# Protein content of SOX2-FKBP knock-in mouse embryonic stem cells treated with DMSO (rows 1–209 of 4816)

These are mouse embryonic stem cells grown in serum-free 2i/LIF medium, in which both copies of the endogenous Sox2 gene were fused to an FKBP(F36V) degron tag. The tag lets the small molecule dTAG-13 send SOX2, a pioneer transcription factor central to pluripotency, to the proteasome within an hour. This sample is the vehicle control: cells exposed to DMSO for 30 minutes, lysed whole and analysed by label-free mass spectrometry.

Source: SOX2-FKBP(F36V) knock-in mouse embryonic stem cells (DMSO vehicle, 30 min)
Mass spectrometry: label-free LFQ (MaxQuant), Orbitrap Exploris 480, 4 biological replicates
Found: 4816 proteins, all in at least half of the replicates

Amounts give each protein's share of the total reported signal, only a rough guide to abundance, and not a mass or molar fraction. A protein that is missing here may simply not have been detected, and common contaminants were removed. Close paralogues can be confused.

| rank | gene | protein name | share (%) | seen in |
| --- | --- | --- | --- | --- |
| 1 | H2bc7/Hist1h2bp/H2bc3/… | Histone H2B type 1-F/J/L | 1.4 | 4/4 |
| 2 | Eef1a1/Eef1a2 | Elongation factor 1-alpha 1 | 1.1 | 4/4 |
| 3 | H4c1 | Histone H4 | 1.1 | 4/4 |
| 4 | Asns | Asparagine synthetase [glutamine-hydrolyzing] | 1.1 | 4/4 |
| 5 | H2ax | Histone H2AX | 1.1 | 4/4 |
| 6 | Gapdh | Glyceraldehyde-3-phosphate dehydrogenase | 0.91 | 4/4 |
| 7 | Actg1/Actb | Actin, cytoplasmic 2 | 0.82 | 4/4 |
| 8 | H3c2/H3c1 | Histone H3.2 | 0.76 | 4/4 |
| 9 | Hist1h2ap/Hist1h2ao/Hist1h2an/… | Histone H2A type 1-P | 0.75 | 4/4 |
| 10 | Hsp90aa1 | Heat shock protein HSP 90-alpha | 0.64 | 4/4 |
| 11 | Hspa8 | Heat shock cognate 71 kDa protein | 0.61 | 4/4 |
| 12 | Hsp90ab1 | Heat shock protein HSP 90-beta | 0.55 | 4/4 |
| 13 | H1-2 | Histone H1.2 | 0.53 | 4/4 |
| 14 | Npm1 | Nucleophosmin | 0.51 | 4/4 |
| 15 | Ywhae | 14-3-3 protein epsilon | 0.46 | 4/4 |
| 16 | Tuba1b | Tubulin alpha-1B chain | 0.46 | 4/4 |
| 17 | Tubb4b/Tubb4a | Tubulin beta-4B chain | 0.42 | 4/4 |
| 18 | Ptma | Prothymosin alpha | 0.38 | 4/4 |
| 19 | Map4 | Microtubule-associated protein 4 | 0.37 | 4/4 |
| 20 | Aldoa | Fructose-bisphosphate aldolase A | 0.36 | 4/4 |
| 21 | Eno1 | Alpha-enolase | 0.35 | 4/4 |
| 22 | Rpl13 | Large ribosomal subunit protein eL13 | 0.34 | 4/4 |
| 23 | Prdx1 | Peroxiredoxin-1 | 0.34 | 4/4 |
| 24 | Rps27a | Ubiquitin-ribosomal protein eS31 fusion protein | 0.33 | 4/4 |
| 25 | Ppia | Peptidyl-prolyl cis-trans isomerase A | 0.32 | 4/4 |
| 26 | Rpl5 | Large ribosomal subunit protein uL18 | 0.32 | 4/4 |
| 27 | Rps4x | Small ribosomal subunit protein eS4 | 0.32 | 4/4 |
| 28 | Tubb5 | Tubulin beta-5 chain | 0.32 | 4/4 |
| 29 | Ckb | Creatine kinase B-type | 0.32 | 4/4 |
| 30 | Nme1 | Nucleoside diphosphate kinase A | 0.31 | 4/4 |
| 31 | Rpl27 | Large ribosomal subunit protein eL27 | 0.29 | 4/4 |
| 32 | Pkm | Pyruvate kinase PKM | 0.29 | 4/4 |
| 33 | Eef2 | Elongation factor 2 | 0.29 | 4/4 |
| 34 | Rplp2 | Large ribosomal subunit protein P2 | 0.29 | 4/4 |
| 35 | Ncl | Nucleolin | 0.28 | 4/4 |
| 36 | Eif4a1 | Eukaryotic initiation factor 4A-I | 0.28 | 4/4 |
| 37 | Rpl19 | Large ribosomal subunit protein eL19 | 0.27 | 4/4 |
| 38 | Rps2 | Small ribosomal subunit protein uS5 | 0.26 | 4/4 |
| 39 | Rps19 | Small ribosomal subunit protein eS19 | 0.26 | 4/4 |
| 40 | Tpt1 | Translationally-controlled tumor protein | 0.26 | 4/4 |
| 41 | Rpl7 | Large ribosomal subunit protein uL30 | 0.26 | 4/4 |
| 42 | Rpsa | Small ribosomal subunit protein uS2 | 0.26 | 4/4 |
| 43 | Rps28 | Small ribosomal subunit protein eS28 | 0.25 | 4/4 |
| 44 | Set | Protein SET | 0.25 | 4/4 |
| 45 | Eif5a | Eukaryotic translation initiation factor 5A-1 | 0.25 | 4/4 |
| 46 | Rps9 | Small ribosomal subunit protein uS4 | 0.25 | 4/4 |
| 47 | Rps18 | Small ribosomal subunit protein uS13 | 0.25 | 4/4 |
| 48 | Rpl21 | Large ribosomal subunit protein eL21 | 0.24 | 4/4 |
| 49 | Rps3a | Small ribosomal subunit protein eS1 | 0.24 | 4/4 |
| 50 | Ran | GTP-binding nuclear protein Ran | 0.23 | 4/4 |
| 51 | Hnrnpa2b1 | Heterogeneous nuclear ribonucleoproteins A2/B1 | 0.23 | 4/4 |
| 52 | Sod1 | Superoxide dismutase [Cu-Zn] | 0.23 | 4/4 |
| 53 | Txn | Thioredoxin | 0.23 | 4/4 |
| 54 | Hnrnpa3 | Heterogeneous nuclear ribonucleoprotein A3 | 0.23 | 4/4 |
| 55 | Rps16 | Small ribosomal subunit protein uS9 | 0.23 | 4/4 |
| 56 | Slc25a5 | ADP/ATP translocase 2 | 0.22 | 4/4 |
| 57 | Rpl6 | Large ribosomal subunit protein eL6 | 0.22 | 4/4 |
| 58 | Rpl23a | Large ribosomal subunit protein uL23 | 0.22 | 4/4 |
| 59 | Rpl12 | Large ribosomal subunit protein uL11 | 0.22 | 4/4 |
| 60 | Trim28 | Transcription intermediary factor 1-beta | 0.22 | 4/4 |
| 61 | Hnrnpa1 | Heterogeneous nuclear ribonucleoprotein A1 | 0.22 | 4/4 |
| 62 | Rps3 | Small ribosomal subunit protein uS3 | 0.22 | 4/4 |
| 63 | Serbp1 | SERPINE1 mRNA-binding protein 1 | 0.21 | 4/4 |
| 64 | Ywhaz | 14-3-3 protein zeta/delta | 0.21 | 4/4 |
| 65 | Rpl31 | Large ribosomal subunit protein eL31 | 0.21 | 4/4 |
| 66 | Rpl32 | Large ribosomal subunit protein eL32 | 0.21 | 4/4 |
| 67 | Rpl13a | Large ribosomal subunit protein uL13 | 0.21 | 4/4 |
| 68 | Gatad2a | Transcriptional repressor p66 alpha | 0.21 | 4/4 |
| 69 | Rps20 | Small ribosomal subunit protein uS10 | 0.21 | 4/4 |
| 70 | Rpl18 | Large ribosomal subunit protein eL18 | 0.21 | 4/4 |
| 71 | Npc2 | NPC intracellular cholesterol transporter 2 | 0.2 | 4/4 |
| 72 | Rpl10a | Large ribosomal subunit protein uL1 | 0.2 | 4/4 |
| 73 | Rps15a | Small ribosomal subunit protein uS8 | 0.2 | 4/4 |
| 74 | Pgam1 | Phosphoglycerate mutase 1 | 0.2 | 4/4 |
| 75 | H1-3 | Histone H1.3 | 0.2 | 4/4 |
| 76 | Rpl24 | Large ribosomal subunit protein eL24 | 0.2 | 4/4 |
| 77 | Atp5f1a | ATP synthase F(1) complex subunit alpha, mitochondrial | 0.2 | 4/4 |
| 78 | Pds5a | Sister chromatid cohesion protein PDS5 homolog A | 0.2 | 4/4 |
| 79 | H1-1 | Histone H1.1 | 0.2 | 4/4 |
| 80 | Hmga1 | High mobility group protein HMG-I/HMG-Y | 0.2 | 4/4 |
| 81 | Ldha | L-lactate dehydrogenase A chain | 0.2 | 4/4 |
| 82 | Rpl3 | Large ribosomal subunit protein uL3 | 0.2 | 4/4 |
| 83 | Pgk1 | Phosphoglycerate kinase 1 | 0.19 | 4/4 |
| 84 | Rps26 | Small ribosomal subunit protein eS26 | 0.19 | 4/4 |
| 85 | Hmgb2 | High mobility group protein B2 | 0.19 | 4/4 |
| 86 | Nme2 | Nucleoside diphosphate kinase B | 0.19 | 4/4 |
| 87 | Eef1g | Elongation factor 1-gamma | 0.19 | 4/4 |
| 88 | Rpl26 | Large ribosomal subunit protein uL24 | 0.19 | 4/4 |
| 89 | Rpl7a | Large ribosomal subunit protein eL8 | 0.19 | 4/4 |
| 90 | H1-5 | Histone H1.5 | 0.19 | 4/4 |
| 91 | Rps8 | Small ribosomal subunit protein eS8 | 0.19 | 4/4 |
| 92 | Cct6a | T-complex protein 1 subunit zeta | 0.19 | 4/4 |
| 93 | Rps13 | Small ribosomal subunit protein uS15 | 0.19 | 4/4 |
| 94 | Atp5f1b | ATP synthase F(1) complex catalytic subunit beta, mitochondrial | 0.19 | 4/4 |
| 95 | Cfl1 | Cofilin-1 | 0.18 | 4/4 |
| 96 | Hspd1 | 60 kDa heat shock protein, mitochondrial | 0.18 | 4/4 |
| 97 | Rps6 | Small ribosomal subunit protein eS6 | 0.18 | 4/4 |
| 98 | Rpl35a | Large ribosomal subunit protein eL33 | 0.18 | 4/4 |
| 99 | Rpl18a | Large ribosomal subunit protein eL20 | 0.18 | 4/4 |
| 100 | Rpl35 | Large ribosomal subunit protein uL29 | 0.18 | 4/4 |
| 101 | Hnrnpc | Heterogeneous nuclear ribonucleoproteins C1/C2 | 0.18 | 4/4 |
| 102 | Rps17 | Small ribosomal subunit protein eS17 | 0.18 | 4/4 |
| 103 | Rpl14 | Large ribosomal subunit protein eL14 | 0.18 | 4/4 |
| 104 | Rack1 | Small ribosomal subunit protein RACK1 | 0.18 | 4/4 |
| 105 | Rpl15 | Large ribosomal subunit protein eL15 | 0.17 | 4/4 |
| 106 | Rpl11 | Large ribosomal subunit protein uL5 | 0.17 | 4/4 |
| 107 | Rpl8 | Large ribosomal subunit protein uL2 | 0.17 | 4/4 |
| 108 | Rpl10 | Large ribosomal subunit protein uL16 | 0.17 | 4/4 |
| 109 | Rpl17 | Large ribosomal subunit protein uL22 | 0.17 | 4/4 |
| 110 | Trmt112 | Multifunctional methyltransferase subunit TRM112-like protein | 0.17 | 2/4 |
| 111 | Actbl2 | Beta-actin-like protein 2 | 0.17 | 4/4 |
| 112 | Hspa9 | Stress-70 protein, mitochondrial | 0.17 | 4/4 |
| 113 | Hmgb1 | High mobility group protein B1 | 0.17 | 4/4 |
| 114 | Hnrnpk | Heterogeneous nuclear ribonucleoprotein K | 0.16 | 4/4 |
| 115 | Rpl36a | Large ribosomal subunit protein eL42 | 0.16 | 4/4 |
| 116 | Rpl28 | Large ribosomal subunit protein eL28 | 0.16 | 4/4 |
| 117 | Hspe1 | 10 kDa heat shock protein, mitochondrial | 0.16 | 4/4 |
| 118 | Rps15 | Small ribosomal subunit protein uS19 | 0.16 | 4/4 |
| 119 | H2az2/H2az1 | Histone H2A.V | 0.16 | 4/4 |
| 120 | Hnrnpu | Heterogeneous nuclear ribonucleoprotein U | 0.16 | 4/4 |
| 121 | Rps25 | Small ribosomal subunit protein eS25 | 0.16 | 4/4 |
| 122 | Rps10 | Small ribosomal subunit protein eS10 | 0.16 | 4/4 |
| 123 | Cct8 | T-complex protein 1 subunit theta | 0.16 | 4/4 |
| 124 | Rps14 | Small ribosomal subunit protein uS11 | 0.16 | 4/4 |
| 125 | Rpl4 | Large ribosomal subunit protein uL4 | 0.16 | 4/4 |
| 126 | Rpl30 | Large ribosomal subunit protein eL30 | 0.16 | 4/4 |
| 127 | Eef1d | Elongation factor 1-delta | 0.15 | 4/4 |
| 128 | Prdx4 | Peroxiredoxin-4 | 0.15 | 4/4 |
| 129 | Rpl22 | Large ribosomal subunit protein eL22 | 0.15 | 4/4 |
| 130 | Rpl29 | Large ribosomal subunit protein eL29 | 0.15 | 4/4 |
| 131 | Hnrnpf | Heterogeneous nuclear ribonucleoprotein F | 0.15 | 4/4 |
| 132 | Hsp90b1 | Endoplasmin | 0.15 | 4/4 |
| 133 | Rpl34 | Large ribosomal subunit protein eL34 | 0.15 | 4/4 |
| 134 | Rps7 | Small ribosomal subunit protein eS7 | 0.15 | 4/4 |
| 135 | Hspa5 | Endoplasmic reticulum chaperone BiP | 0.15 | 4/4 |
| 136 | Calr | Calreticulin | 0.15 | 4/4 |
| 137 | Ldhb | L-lactate dehydrogenase B chain | 0.15 | 4/4 |
| 138 | H2ac20/Hist2h2aa1 | Histone H2A type 2-C | 0.14 | 2/4 |
| 139 | Ywhag | 14-3-3 protein gamma | 0.14 | 4/4 |
| 140 | Mt2 | Metallothionein-2 | 0.14 | 4/4 |
| 141 | Pfn1 | Profilin-1 | 0.14 | 4/4 |
| 142 | Mybbp1a | Myb-binding protein 1A | 0.14 | 4/4 |
| 143 | Rps11 | Small ribosomal subunit protein uS17 | 0.14 | 4/4 |
| 144 | Anp32a | Acidic leucine-rich nuclear phosphoprotein 32 family member A | 0.14 | 4/4 |
| 145 | Tpm3 | Tropomyosin alpha-3 chain | 0.14 | 4/4 |
| 146 | Rps21 | Small ribosomal subunit protein eS21 | 0.14 | 4/4 |
| 147 | Hnrnpab | Heterogeneous nuclear ribonucleoprotein A/B | 0.14 | 4/4 |
| 148 | Sfn | 14-3-3 protein sigma | 0.14 | 4/4 |
| 149 | Pa2g4 | Proliferation-associated protein 2G4 | 0.13 | 4/4 |
| 150 | Ddx5 | Probable ATP-dependent RNA helicase DDX5 | 0.13 | 4/4 |
| 151 | Tkt | Transketolase | 0.13 | 4/4 |
| 152 | Cct2 | T-complex protein 1 subunit beta | 0.13 | 4/4 |
| 153 | Rps23 | Small ribosomal subunit protein uS12 | 0.13 | 4/4 |
| 154 | Rpl23 | Large ribosomal subunit protein uL14 | 0.13 | 4/4 |
| 155 | Rplp0 | Large ribosomal subunit protein uL10 | 0.13 | 4/4 |
| 156 | Ahcy | Adenosylhomocysteinase | 0.13 | 4/4 |
| 157 | P4hb | Protein disulfide-isomerase | 0.13 | 4/4 |
| 158 | Ranbp1 | Ran-specific GTPase-activating protein | 0.13 | 4/4 |
| 159 | Dst | Dystonin | 0.13 | 4/4 |
| 160 | Pdia3 | Protein disulfide-isomerase A3 | 0.13 | 4/4 |
| 161 | Srsf2 | Serine/arginine-rich splicing factor 2 | 0.13 | 4/4 |
| 162 | Tln2 | Talin-2 | 0.12 | 4/4 |
| 163 | Rpl27a | Large ribosomal subunit protein uL15 | 0.12 | 4/4 |
| 164 | Rpl36 | Large ribosomal subunit protein eL36 | 0.12 | 4/4 |
| 165 | Rps27 | Small ribosomal subunit protein eS27 | 0.12 | 4/4 |
| 166 | Fkbp3 | Peptidyl-prolyl cis-trans isomerase FKBP3 | 0.12 | 4/4 |
| 167 | Hnrnpd | Heterogeneous nuclear ribonucleoprotein D0 | 0.12 | 4/4 |
| 168 | Hnrnpm | Heterogeneous nuclear ribonucleoprotein M | 0.12 | 4/4 |
| 169 | Tdh | L-threonine 3-dehydrogenase, mitochondrial | 0.12 | 4/4 |
| 170 | Actc1/Acta1/Actg2/… | Actin, alpha cardiac muscle 1 | 0.12 | 4/4 |
| 171 | Cct7 | T-complex protein 1 subunit eta | 0.12 | 4/4 |
| 172 | Lmnb1 | Lamin-B1 | 0.12 | 4/4 |
| 173 | Park7 | Parkinson disease protein 7 homolog | 0.12 | 4/4 |
| 174 | Stmn1 | Stathmin | 0.11 | 4/4 |
| 175 | Rps5 | Small ribosomal subunit protein uS7 | 0.11 | 4/4 |
| 176 | Lrrc40 | Leucine-rich repeat-containing protein 40 | 0.11 | 4/4 |
| 177 | Naca | Nascent polypeptide-associated complex subunit alpha, muscle-specific form | 0.11 | 4/4 |
| 178 | Ptbp3 | Polypyrimidine tract-binding protein 3 | 0.11 | 4/4 |
| 179 | Rpl39 | Large ribosomal subunit protein eL39 | 0.11 | 3/4 |
| 180 | Fus | RNA-binding protein FUS | 0.11 | 4/4 |
| 181 | Ybx1 | Y-box-binding protein 1 | 0.11 | 4/4 |
| 182 | Tbrg4 | FAST kinase domain-containing protein 4 | 0.11 | 4/4 |
| 183 | Taldo1 | Transaldolase | 0.11 | 4/4 |
| 184 | Tcp1 | T-complex protein 1 subunit alpha | 0.11 | 4/4 |
| 185 | Eef1b | Elongation factor 1-beta | 0.11 | 4/4 |
| 186 | Septin1 | Septin-1 | 0.11 | 4/4 |
| 187 | Mdh2 | Malate dehydrogenase, mitochondrial | 0.11 | 4/4 |
| 188 | Fkbp4 | Peptidyl-prolyl cis-trans isomerase FKBP4 | 0.11 | 4/4 |
| 189 | Tpi1 | Triosephosphate isomerase | 0.11 | 4/4 |
| 190 | Canx | Calnexin | 0.11 | 4/4 |
| 191 | Cct4 | T-complex protein 1 subunit delta | 0.1 | 4/4 |
| 192 | Kpnb1 | Importin subunit beta-1 | 0.1 | 4/4 |
| 193 | Rcc2 | Protein RCC2 | 0.1 | 4/4 |
| 194 | Psma2 | Proteasome subunit alpha type-2 | 0.1 | 4/4 |
| 195 | Alyref | THO complex subunit 4 | 0.1 | 4/4 |
| 196 | Stip1 | Stress-induced-phosphoprotein 1 | 0.1 | 4/4 |
| 197 | Rps12 | Small ribosomal subunit protein eS12 | 0.1 | 4/4 |
| 198 | Pabpc1 | Polyadenylate-binding protein 1 | 0.1 | 4/4 |
| 199 | Ywhaq | 14-3-3 protein theta | 0.1 | 4/4 |
| 200 | Hspa4 | Heat shock 70 kDa protein 4 | 0.099 | 4/4 |
| 201 | Pcna | Proliferating cell nuclear antigen | 0.099 | 4/4 |
| 202 | Prdx2 | Peroxiredoxin-2 | 0.099 | 4/4 |
| 203 | Gsta4 | Glutathione S-transferase A4 | 0.098 | 4/4 |
| 204 | Slc25a3 | Solute carrier family 25 member 3 | 0.098 | 4/4 |
| 205 | Cbx3 | Chromobox protein homolog 3 | 0.097 | 4/4 |
| 206 | Vdac1 | Non-selective voltage-gated ion channel VDAC1 | 0.097 | 4/4 |
| 207 | Adh5 | Alcohol dehydrogenase class-3 | 0.097 | 4/4 |
| 208 | Pcbp2 | Poly(rC)-binding protein 2 | 0.097 | 4/4 |
| 209 | Cct5 | T-complex protein 1 subunit epsilon | 0.097 | 4/4 |

Core histones, translation elongation factor 1-alpha, glycolytic enzymes, chaperones and ribosomal proteins dominate the most abundant proteins, as expected for rapidly dividing cells. Asparagine synthetase ranks unusually high.